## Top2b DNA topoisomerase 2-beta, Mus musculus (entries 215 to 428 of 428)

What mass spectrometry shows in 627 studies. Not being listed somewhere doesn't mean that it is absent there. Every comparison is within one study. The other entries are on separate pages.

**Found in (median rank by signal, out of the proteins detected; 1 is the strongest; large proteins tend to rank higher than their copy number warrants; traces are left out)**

- microglia | rank 2000 of 6100 (8 studies, middle half 930 to 2400)
- liver | rank 1900 of 5200 (66 studies, middle half 1200 to 2700)
- kidney | rank 2000 of 5900 (16 studies, middle half 1100 to 2600)
- heart | rank 1800 of 4700 (15 studies, middle half 870 to 2800)
- gastruloids | rank 1800 of 5000 (1 study)
- spinal cord | rank 1900 of 5300 (2 studies)
- femur | rank 2100 of 6200 (1 study)
- pancreatic islets | rank 2400 of 7200 (4 studies, 1500 to 2800)
- EpH4 cells | rank 1200 of 1800 (1 study)
- olfactory bulb | rank 1700 of 3600 (3 studies, 870 to 1800)
- iKras PDAC cells | rank 2000 of 5100 (1 study)
- embryonic stem cells | rank 2000 of 5000 (19 studies, middle half 1300 to 2500)
- BMA3.1A7 cells | rank 2100 of 5500 (1 study)
- gonadal adipose tissue | rank 2300 of 6400 (1 study)
- pancreas | rank 2500 of 7400 (2 studies, 2500 to 2600)
- gonadal white adipocytes | rank 2600 of 7600 (1 study)
- hippocampal CA pyramidal cell layer | rank 1800 of 3800 (1 study)
- bone marrow-derived dendritic cells | rank 1600 of 2900 (2 studies, 1100 to 2100)
- round spermatids | rank 2400 of 6100 (2 studies, 1200 to 3500)
- Hepa 1-6 cells | rank 2700 of 7800 (1 study)
- dorsal root ganglion | rank 2700 of 7900 (3 studies, 820 to 2900)
- cultured microglia | rank 2600 of 7000 (1 study)
- right ventricle | rank 2100 of 4800 (2 studies, 1900 to 2400)
- epididymal white adipose tissue | rank 2300 of 5500 (4 studies, 1200 to 3800)
- left ventricle | rank 2100 of 4700 (4 studies, 1400 to 2900)
- sciatic nerve | rank 2600 of 6700 (4 studies, 1100 to 2800)
- striatum | rank 2600 of 6500 (5 studies, 170 to 3300)
- Pfa1 embryonic fibroblasts | rank 1700 of 2800 (1 study)
- kidney tubules | rank 2600 of 6100 (2 studies, 2500 to 2600)
- pluripotent stem cells | rank 2800 of 7000 (1 study)
- aorta | rank 2200 of 4400 (3 studies, 1800 to 2600)
- hippocampus | rank 2300 of 4900 (25 studies, middle half 1600 to 2800)
- cerebral cortex | rank 2300 of 4800 (14 studies, middle half 1500 to 3100)
- pancreatic cancer cells | rank 2800 of 7100 (1 study)
- subcutaneous white adipose tissue | rank 2600 of 6100 (3 studies, 2400 to 2600)
- 3T3-L1 adipocytes | rank 1800 of 3000 (1 study)
- BV-2 cells | rank 2600 of 6200 (3 studies, 1300 to 2900)
- saliva | rank 1800 of 2700 (1 study)
- tibialis anterior muscle | rank 1800 of 3000 (1 study)
- brown adipose tissue | rank 2300 of 4700 (8 studies, middle half 2000 to 2500)
- superior mesenteric artery | rank 1700 of 2400 (1 study)
- skeletal muscle | rank 2100 of 3800 (5 studies, 910 to 5600)
- circle of Willis | rank 2200 of 4000 (1 study)
- adipose tissue | rank 2800 of 6500 (1 study)
- ventral tegmental area | rank 2000 of 3200 (1 study)
- frontal cortex | rank 2600 of 5400 (2 studies, 2400 to 2900)
- Pfa1 cells | rank 2400 of 4100 (1 study)
- soleus muscle | rank 2700 of 4900 (4 studies, 2400 to 2800)
- NCU10K cells | rank 2300 of 3600 (1 study)
- cortex | rank 2500 of 4200 (1 study)
- small cell lung cancer cells | rank 3100 of 5700 (1 study)
- hypothalamus | rank 3600 of 6700 (4 studies, 2900 to 4100)
- brainstem | rank 3100 of 5000 (2 studies, 1900 to 4300)
- MIN6 cells | rank 4300 of 8300 (1 study)
- CGR8 cells | rank 3700 of 6000 (1 study)

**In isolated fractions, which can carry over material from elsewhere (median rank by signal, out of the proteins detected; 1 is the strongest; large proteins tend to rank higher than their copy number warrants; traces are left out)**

- forebrain excitatory neurons, nucleus | rank 25 of 2100 (1 study)
- embryonic fibroblasts, chromatin gradient fraction 2 | rank 32 of 1900 (1 study)
- embryonic stem cells, mitotic chromosomes | rank 41 of 3100 (1 study)
- liver, pericentric heterochromatin | rank 51 of 2100 (1 study)
- brain, pericentric heterochromatin | rank 68 of 2800 (1 study)
- retina outer nuclear layer, outer nuclear layer | rank 94 of 3200 (1 study)
- early differentiated embryonic stem cells, chromatin | rank 200 of 4200 (1 study)
- cerebral cortex, synaptoneurosomes | rank 300 of 8600 (1 study)
- neocortex, polysomes | rank 150 of 2000 (1 study)
- neocortex, 80S ribosomes | rank 180 of 2200 (1 study)
- epiblast stem cells, chromatin | rank 250 of 4000 (1 study)
- leptotene/zygotene spermatocytes, chromatin | rank 210 of 1700 (1 study)
- striatum, synaptosomes | rank 530 of 7800 (1 study)
- retina photoreceptor segments, photoreceptor segments | rank 380 of 3000 (1 study)
- spinal cord, insoluble fraction | rank 450 of 3800 (1 study)
- embryonic stem cells, nuclear extract | rank 450 of 3200 (2 studies, 330 to 570)
- T-cell blasts, exosomes | rank 450 of 3100 (1 study)
- pachytene/diplotene/diakinesis spermatocytes, chromatin | rank 370 of 2000 (1 study)
- pluripotent stem cells, chromatin | rank 640 of 5600 (1 study)
- pancreas, soluble fraction | rank 590 of 4000 (1 study)
- cortical cultures, culture medium (Mus musculus with Human alphaherpesvirus 1) | rank 510 of 2600 (1 study)
- T-cell blasts, T-cell immunological synaptosomes | rank 580 of 3300 (1 study)
- dermal microvascular endothelial cells, extracellular vesicles | rank 590 of 3300 (1 study)
- embryonic stem cells, chromatin | rank 620 of 3500 (5 studies, 400 to 710)
- embryonic stem cells, nucleus | rank 640 of 3600 (2 studies, 400 to 880)
- E0771 LM2 cells, plasma membrane | rank 620 of 3300 (1 study)
- cortical cultures, culture medium | rank 550 of 2500 (1 study)
- liver, nucleus | rank 580 of 2800 (1 study)
- brown adipose tissue, mitochondria | rank 790 of 4300 (1 study)
- heart, membranes | rank 880 of 4900 (1 study)
- retina, membranes | rank 690 of 2600 (2 studies, 270 to 1100)
- heart left ventricle, soluble fraction | rank 1000 of 5500 (1 study)
- brown adipocytes, mitochondria | rank 780 of 3200 (1 study)
- liver, post-nuclear supernatant | rank 960 of 3800 (1 study)
- gonadal white adipocytes, culture medium | rank 1500 of 6900 (1 study)
- cortical neuron soma, soma | rank 1400 of 5800 (1 study)
- C2C12 cells, nucleus | rank 1700 of 5800 (1 study)

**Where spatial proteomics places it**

- nucleus | liver, RAW264.7 cells

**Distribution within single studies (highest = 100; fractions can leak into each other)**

- blastocyst 100
- liver pericentric heterochromatin 100, brain pericentric heterochromatin 61, liver nucleus 3, brain nucleus 1
- microglia 100, cultured microglia 19, BV-2 cells 18
- cerebellum 100, hippocampus 39, cerebral cortex 29
- lung 100, small intestine 89, stomach 72, large intestine 72, down to spleen 20
- paw skin 100, sciatic nerve 36, dorsal root ganglion 34, dorsal spinal cord 26
- fractions of neural stem cells: nucleus 100, cytosol 2, whole 1
- cerebellum 100, olfactory bulb 65, septum 40, frontal cortex 37, down to striatum 32
- fractions of 4T1 cells: 2800 g pellet 100, small extracellular vesicles 94, large extracellular vesicles 88, blebbisomes 24, down to motile vesicles 15

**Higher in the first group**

- CYLD-deficient vs wild-type, day 3 of reprogramming — mouse embryonic fibroblasts and early iPSC colonies during reprogramming with Yamanaka factors — 1.6-fold (n=3)
- CYLD-deficient vs wild-type, day 4 of reprogramming — mouse embryonic fibroblasts and early iPSC colonies during reprogramming with Yamanaka factors — 1.5-fold (n=3)
- 2i + LIF medium vs serum + LIF medium — chromatin purified by SPACE from 46C mouse embryonic stem cells — 1.8-fold (n=2)
- 96 h vs 0 h — mouse embryonic stem cell-derived gastruloids — 2-fold (n=3)
- 120 h vs 0 h — mouse embryonic stem cell-derived gastruloids — 3-fold (n=3)
- 72 h vs 0 h — mouse embryonic stem cell-derived gastruloids — 1.9-fold (n=3)
- unilateral ureteral obstruction vs sham operation — kidney of adult mice — 52-fold (n=5)
- lorlatinib vs DMSO — mouse lung tumor-derived cells expressing Eml4-Alk variant 3 — 2.6-fold (n=4)
- Pkp2 conditional knockout vs control — right ventricle of mice — 1.5-fold (n=5)
- zygotene vs leptotene spermatocytes — sorted male germ cells from mouse testis — 2.7-fold (n=3)
- Mov10l1 conditional knockout vs littermate control — testes of adult mice — 1.8-fold (n=5)
- NHWD870 (4 mg/kg, 3 weeks) vs untreated — testis of six-week-old male C57 mice — 1.3-fold (n=3)

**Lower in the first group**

- LPS + IL-4 stimulation vs naive — primary B cells from mouse lymph nodes, activated in culture — 2.1-fold (n=3)
- activated vs naive — primary B cells from mouse lymph nodes — 1.8-fold (n=3)
- LPS and IL-4 (24 h) vs naive — CD19+ B cells sorted from lymph nodes of adult C57BL/6 mice — 1.8-fold (n=3)
- anti-CD40 + IL-4 (40 h) vs naive — B cells purified from lymph nodes of adult C57BL/6 mice — 2.6-fold (n=3)
- anti-IgM (40 h) vs naive — B cells purified from lymph nodes of adult C57BL/6 mice — 2.4-fold (n=3)
- anti-IgM + anti-CD40 (40 h) vs naive — B cells purified from lymph nodes of adult C57BL/6 mice — 2.9-fold (n=3)
- anti-IgM + anti-CD40 + IL-4 (40 h) vs naive — B cells purified from lymph nodes of adult C57BL/6 mice — 3.2-fold (n=3)
- anti-IgM + IL-4 (40 h) vs naive — B cells purified from lymph nodes of adult C57BL/6 mice — 3.4-fold (n=3)
- 4 weeks vs 1 week of age — brain of C57BL/6J mice — 2.8-fold (n=9)
- Zbed6 knockout vs wild type — C2C12 mouse myoblast cells — 1.7-fold
- CD3/CD28 activation for 48 h vs non-stimulated, empty vector — primary CD4+ T cells from mice transduced with an empty vector — 1.6-fold (n=4)
- CD3/CD28 stimulation for 48 h vs not stimulated, Foxk1 knockout — CD8+ T cells from wild-type mice — 1.8-fold (n=4)
- XO vs XX wild type — female 1.8 XX mouse embryonic stem cells — 1.7-fold (n=6)
- cardiomyocyte Rhot1/2 knockout vs control, at 4 weeks of age — left ventricular heart tissue of mice with cardiomyocyte-selective Rhot1/2 deletion or controls — 1.4-fold (n=6)
- LPS (24 h) vs untreated, in wild type cells — immortalized adult-derived mouse microglial (IMG) cells — 1.7-fold (n=3)
- high-fat diet-induced obesity vs chow-fed control — inguinal white adipose tissue of adult male C57BL/6J mice — 1.9-fold (n=5)
- 4 weeks vs 1 week of age — kidney of C57BL/6J mice — 2.6-fold (n=10)
- IL-4 vs untreated — cultured primary mouse mast cells — 1.5-fold (n=4)
- IgE and IL-4 vs untreated — cultured primary mouse mast cells — 1.6-fold (n=4)
- IgE, IL-4 and IL-33 vs untreated — cultured primary mouse mast cells — 1.5-fold (n=4)
- day 21 vs day 7 of osteogenic differentiation — matrix vesicles isolated from extracellular matrix of MC3T3-E1 mouse osteoblast cultures — 5.2-fold (n=3)
- 24 h activation with anti-CD3/CD28 vs resting, young mice — naive CD4+ T cells purified from spleens of mice — 1.7-fold (n=3)
- rd10 retinal degeneration vs wild type — retinas of young adult C57BL/6J mice raised in the dark until P28 then in cyclic light — 3.7-fold (n=6)
- activated (CD11a-positive) vs control (CD11a-negative) CD4+ T cells, in wild-type mice — flow-sorted splenic CD4+ T cells from Plasmodium chabaudi-infected mice at day 6 of infection — 2-fold (n=3)

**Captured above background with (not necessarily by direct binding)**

- anti-MYT1L pull-down vs IgG control, in heterozygous Myt1l mutant mice — immunoprecipitates from brain hemispheres of newborn (P0) mice — 2.6-fold (n=3)
- anti-MYT1L pull-down vs IgG control, in homozygous Myt1l mutant mice — immunoprecipitates from brain hemispheres of newborn (P0) mice — 3.9-fold (n=3)
- MECP2 BioID pull-down vs luciferase BioID control — BioID streptavidin pull-downs from cultured mouse cortical neurons — 3-fold (n=3)
- EdU pulse vs DMSO control, harvested immediately — streptavidin pull-downs of EdU-labelled DNA-bound proteins from murine polyomavirus-infected C57 mouse embryonic fibroblasts — 11-fold (n=5)
- EdU pulse-chase (2 h) vs DMSO control with 2 h chase — streptavidin pull-downs of EdU-labelled DNA-bound proteins from murine polyomavirus-infected C57 mouse embryonic fibroblasts — 24-fold (n=5)
- Klf2 pull-down vs control pull-down — nuclear extracts of mouse embryonic stem cells incubated with beads — 2.6-fold (n=2, technical repeats)
- MBD1 MBD reader-BASU pull-down vs nuclear BASU alone — streptavidin pull-downs of nuclear lysates from mouse embryonic stem cells expressing BASU-tagged constructs — 2.2-fold (n=4)
- flow-sorted mitotic chromosomes vs mitotic lysate pellet — mitotic lysate pellet of metaphase-arrested mouse E14Tg2a embryonic stem cells — 12-fold (n=3)
- H3K9me3-targeted ProtA-Turbo vs IgG-targeted control, in Suv39h wild-type cells — streptavidin pull-downs after antibody-targeted ProtA-Turbo biotinylation in mouse embryonic stem cells — 2.4-fold (n=2)
- anti-Yap IP vs IgG control IP — hearts of adult mice — 7.8-fold (n=8)
- MCM2-TurboID pull-down vs control — streptavidin pull-downs of biotinylated proteins from S-phase synchronized mouse NIH3T3 cells — 8.8-fold (n=2)
- POLE3-TurboID pull-down vs control — streptavidin pull-downs of biotinylated proteins from S-phase synchronized mouse NIH3T3 cells — 23-fold (n=2)
- POLE4-TurboID pull-down vs control — streptavidin pull-downs of biotinylated proteins from S-phase synchronized mouse NIH3T3 cells — 6.9-fold (n=2)
- Foxl2 ChIP-SICAP vs no-antibody control — ovaries of adult mice, chromatin pull-downs — 9.3-fold (n=2)

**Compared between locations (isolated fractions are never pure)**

- MoVes vs small EVs — extracellular vesicles from mouse 4T1 breast cancer cells — 5.6-fold lower (n=3)
- MoVes vs large EVs — extracellular vesicles from mouse 4T1 breast cancer cells — 6.9-fold lower (n=3)
- pericentric heterochromatin vs whole nuclei, brain — Mus musculus brain — 150-fold higher (n=3)
- brain capillary fraction vs whole brain lysate — Mus musculus — 2.9-fold higher (n=4)
- isolated brain endothelial cells vs full brain tissue — Mus musculus — 120-fold higher (n=4)
- cerebellum vs frontal cortex — Mus musculus — 2.7-fold higher (n=8)
- GFP-positive interneurons vs GFP-negative cells, both from sham mice — Mus musculus — 3.2-fold higher (n=6)
- dentate gyrus granule cells vs CA pyramidal cells — Mus musculus — 3.4-fold higher (n=2)
- nuclear extract vs cytosolic fraction — fractions of E14 mouse embryonic stem cells — quantified only in Nuclear extract (n=2)
- BFP-positive vs reporter-negative cells — FACS-sorted cells from mouse embryonic stem cell-derived gastruloids — 4-fold lower (n=3)
- villi vs crypts, both pair-fed — Mus musculus — 2-fold lower (n=7)
- kidney vs liver, ZT4 — Mus musculus nuclear extract — 2.4-fold lower (n=3)
- kidney vs liver, ZT7 — Mus musculus nuclear extract — 1.6-fold lower (n=3)
- pericentric heterochromatin vs whole nuclei, liver — Mus musculus liver — 23-fold higher (n=3)
- lung vs liver, ZT7 — Mus musculus nuclear extract — 1.7-fold lower (n=3)
- mesangial cells vs endothelial cells — Mus musculus — 1.7-fold higher (n=5)
- nucleus vs whole cell input — mouse neural stem cells — 130-fold higher (n=4)
- nucleus vs cytosol — mouse neural stem cells — 54-fold higher (n=4)
- outer nuclear layer vs photoreceptor segments, in control mice — Mus musculus — 4.3-fold higher (n=6)
- TIS vs parental cell lysate — Mus musculus T-cell blasts — 3-fold lower (n=3)
- exosomes vs parental cell lysate — Mus musculus T-cell blasts — 1.8-fold lower (n=3)
- tendon vs muscle-tendon junction — soleus muscle of mice, dissected into parts — 2.6-fold higher (n=4)

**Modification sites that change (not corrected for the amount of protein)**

- S1328 phosphorylation (Q64511): ruxolitinib and EPO vs EPO alone, wild-type JAK2 — mouse Ba/F3 pro-B cells expressing JAK2 — 1.6-fold lower (n=4)
- S1332 phosphorylation (Q64511): quizartinib (24 h) vs untreated — mouse Ba/F3 cells expressing FLT3-ITD with the insertion in the juxtamembrane domain — 2.2-fold higher (n=4)
- S1332 phosphorylation (Q64511): quizartinib (24 h) vs untreated — mouse Ba/F3 cells expressing FLT3-ITD with the insertion in the tyrosine kinase domain — 2.7-fold higher (n=4)
- S1387 phosphorylation (Q64511): EPO vs untreated, wild-type JAK2 — mouse Ba/F3 pro-B cells expressing JAK2 — 2.1-fold lower (n=4)
- S1387 phosphorylation (Q64511): ruxolitinib and EPO vs EPO alone, wild-type JAK2 — mouse Ba/F3 pro-B cells expressing JAK2 — 2-fold higher (n=4)
- S1400 phosphorylation (Q64511): EPO vs untreated, wild-type JAK2 — mouse Ba/F3 pro-B cells expressing JAK2 — 2.2-fold lower (n=4)
- S1400 phosphorylation (Q64511): ruxolitinib and EPO vs EPO alone, wild-type JAK2 — mouse Ba/F3 pro-B cells expressing JAK2 — 2.2-fold higher (n=4)
- S1439 phosphorylation (Q64511): MEK inhibitor vs DMSO — mouse Ba/F3 pro-B cells expressing JAK2 V617F — quantified only in DMSO (n=4)
- S1444 phosphorylation (Q64511): ruxolitinib and EPO vs EPO alone, wild-type JAK2 — mouse Ba/F3 pro-B cells expressing JAK2 — 2.2-fold higher (n=4)
- S1448 phosphorylation (Q64511): ruxolitinib and EPO vs EPO alone, wild-type JAK2 — mouse Ba/F3 pro-B cells expressing JAK2 — 2.9-fold higher (n=4)
- S1453 phosphorylation (Q64511): ruxolitinib and EPO vs EPO alone, wild-type JAK2 — mouse Ba/F3 pro-B cells expressing JAK2 — 2.9-fold higher (n=4)
- S1453 phosphorylation (Q64511): day 3 vs day 1 after plating, Erk1 R84H — mouse NIH3T3 cell clones stably expressing human Erk1 — 2.6-fold higher (n=3)
- S1453+T1458 phosphorylation (Q64511): TrkC D240A;D242A knock-in vs wild type — hippocampus of 4-week-old mice — 1.8-fold higher (n=4)
- S1460 phosphorylation (Q64511): ruxolitinib and EPO vs EPO alone, wild-type JAK2 — mouse Ba/F3 pro-B cells expressing JAK2 — 2.7-fold higher (n=4)
- S1509 phosphorylation (Q64511): ruxolitinib and EPO vs EPO alone, wild-type JAK2 — mouse Ba/F3 pro-B cells expressing JAK2 — 1.6-fold higher (n=4)
- S1509 and/or S1511 phosphorylation (Q64511): Fgfr2 lacking exon 18 fused to Bicc1 vs full-length Fgfr2 fused to Bicc1 — mouse NMuMG mammary epithelial cells stably expressing the indicated construct — 1.8-fold lower (n=3)
- S1511 phosphorylation (Q64511): ruxolitinib and EPO vs EPO alone, wild-type JAK2 — mouse Ba/F3 pro-B cells expressing JAK2 — 1.6-fold higher (n=4)
- S1511 phosphorylation (Q64511): human ULK1 re-expression vs vector control, both starved in HBSS — ULK1/ULK2 double knockout mouse embryonic fibroblasts — 1.9-fold lower (n=5)
- S1511 phosphorylation (Q64511): 450 mOsm/l medium vs 350 mOsm/l control, both at 37 °C — quiescent primary lung fibroblasts from mice, grown to confluence in culture — 1.5-fold higher (n=2)
- S1513 phosphorylation (Q64511): ruxolitinib and EPO vs EPO alone, wild-type JAK2 — mouse Ba/F3 pro-B cells expressing JAK2 — 5.2-fold higher (n=4)
- S1537 phosphorylation (Q64511): insulin stimulation vs no insulin, both untreated — 3T3-L1 adipocytes differentiated in culture from fibroblasts — 1.9-fold higher (n=4)
- S1537 phosphorylation (Q64511): chronic insulin vs untreated, both insulin-stimulated — mouse 3T3-L1 adipocytes differentiated in culture — 1.6-fold lower (n=4)
- S1537 phosphorylation (Q64511): pilocarpine-induced status epilepticus vs mock treatment, both 4 h after, diazepam given to both — hippocampus of adult male C57BL/6N mice — 1.7-fold higher (n=4)
- S1537 phosphorylation (Q64511): 32 °C vs 37 °C, both in 350 mOsm/l medium — quiescent primary lung fibroblasts from mice, grown to confluence in culture — 2.5-fold lower (n=2)
- S1537 phosphorylation (Q64511): day 3 vs day 1 after plating, wild-type Erk1 — mouse NIH3T3 cell clones stably expressing human Erk1 — 1.9-fold higher (n=3)
- S1537 phosphorylation (Q64511): Fgfr2 lacking exon 18 overexpression vs GFP — mouse NMuMG mammary epithelial cells stably expressing the indicated construct — 2.2-fold higher (n=4)
- S1539 phosphorylation (Q64511): chronic insulin vs untreated, both insulin-stimulated — mouse 3T3-L1 adipocytes differentiated in culture — 1.6-fold lower (n=4)
- S1539 phosphorylation (Q64511): dexamethasone vs untreated, both insulin-stimulated — mouse 3T3-L1 adipocytes differentiated in culture — 1.6-fold lower (n=4)
- S1539 phosphorylation (Q64511): Ybx1 shRNA knockdown vs non-targeting shRNA — mouse Ba/F3 pro-B cells expressing JAK2 V617F — 1.5-fold lower (n=4)
- S1563 phosphorylation (Q64511): JAK2 V617F vs wild-type JAK2, both untreated — mouse Ba/F3 pro-B cells expressing JAK2 — 1.9-fold higher (n=4)
- S1563 phosphorylation (Q64511): MEK inhibitor vs DMSO — mouse Ba/F3 pro-B cells expressing JAK2 V617F — 1.9-fold lower (n=4)
- S1563 phosphorylation (Q64511): 5 min of epiblast-like cell induction vs untreated — mouse embryonic stem cells (E14TG2a) differentiated towards epiblast-like cells — 4-fold higher (n=4)
- S1563 phosphorylation (Q64511): 30 min of epiblast-like cell induction vs untreated — mouse embryonic stem cells (E14TG2a) differentiated towards epiblast-like cells — 5.3-fold higher (n=4)
- S1563 phosphorylation (Q64511): 1 h of epiblast-like cell induction vs untreated — mouse embryonic stem cells (E14TG2a) differentiated towards epiblast-like cells — 6.9-fold higher (n=4)
- S1563 phosphorylation (Q64511): 32 °C vs 37 °C, both in 350 mOsm/l medium — quiescent primary lung fibroblasts from mice, grown to confluence in culture — 1.6-fold lower (n=2)
- S1568 phosphorylation (Q64511): MEK inhibitor vs DMSO — mouse Ba/F3 pro-B cells expressing JAK2 V617F — 2-fold lower (n=4)
- T1269 phosphorylation (Q64511): Ybx1 shRNA knockdown vs non-targeting shRNA — mouse Ba/F3 pro-B cells expressing JAK2 V617F — 2-fold lower (n=4)
- T1390 phosphorylation (Q64511): ruxolitinib and EPO vs EPO alone, wild-type JAK2 — mouse Ba/F3 pro-B cells expressing JAK2 — 3-fold higher (n=4)
- T1506 phosphorylation (Q64511): TNF vs untreated, both insulin-stimulated — mouse 3T3-L1 adipocytes differentiated in culture — 2.8-fold lower (n=4)
- Y1545 phosphorylation (Q64511): pilocarpine-induced status epilepticus vs mock treatment, both 4 h after, diazepam given to both — hippocampus of adult male C57BL/6N mice — 1.6-fold higher (n=4)